## Ms4a4b, Chandra protein in Mus musculus

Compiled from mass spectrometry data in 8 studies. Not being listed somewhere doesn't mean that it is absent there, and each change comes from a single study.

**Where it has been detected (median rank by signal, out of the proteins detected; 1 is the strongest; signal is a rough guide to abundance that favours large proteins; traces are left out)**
* CD8+ T cells	rank 1800 of 5500 (4 studies, 440 to 2300)
* CD4+ T cells	rank 3100 of 7200 (4 studies, 1400 to 4600)

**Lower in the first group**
* FOXK1 overexpression vs empty vector, both activated with CD3/CD28 for 24 h, in primary CD4+ T cells from mice transduced with a Foxk1 vector vs primary CD4+ T cells from mice transduced with an empty vector: 1.8x (n=4)
* FOXK1 overexpression vs empty vector, both activated with CD3/CD28 for 48 h, in primary CD4+ T cells from mice transduced with a Foxk1 vector vs primary CD4+ T cells from mice transduced with an empty vector: 2.1x (n=4)
* CD3/CD28 activation for 24 h vs non-stimulated, empty vector, in primary CD4+ T cells from mice transduced with an empty vector: 1.7x (n=4)
* CD3/CD28 activation for 48 h vs non-stimulated, empty vector, in primary CD4+ T cells from mice transduced with an empty vector: 2.7x (n=4)